Title: PF3D7_0519800 (EELM2 domain-containing protein, putative) in Plasmodium falciparum

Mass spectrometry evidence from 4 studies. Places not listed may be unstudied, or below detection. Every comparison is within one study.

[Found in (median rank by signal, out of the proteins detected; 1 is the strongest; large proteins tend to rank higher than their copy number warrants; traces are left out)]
- asexual blood stage (Plasmodium falciparum with Homo sapiens)  no. 1100 of 5900 (1 study)
- gametocytes  no. 1100 of 4300 (1 study)
- cultured cells  no. 1000 of 3800 (2 studies)
- cultured cells (Plasmodium falciparum with Homo sapiens)  no. 1100 of 2500 (1 study)